# Myosin-9 (I79_023145) in Cricetulus griseus [G3IH63]

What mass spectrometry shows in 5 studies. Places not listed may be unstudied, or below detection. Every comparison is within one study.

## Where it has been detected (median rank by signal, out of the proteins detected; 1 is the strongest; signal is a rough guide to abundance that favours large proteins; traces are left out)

CHO-K1 cells: #25 of 4400 (3 studies, 7 to 170)
CHO-K1GS cells: #140 of 4700 (1 study)

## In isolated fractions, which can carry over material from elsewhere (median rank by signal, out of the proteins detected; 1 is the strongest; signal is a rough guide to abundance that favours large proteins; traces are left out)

CHO cells, subcellular fractions pooled: #140 of 4600 (1 study)
CHO cells, culture medium: #210 of 1400 (1 study)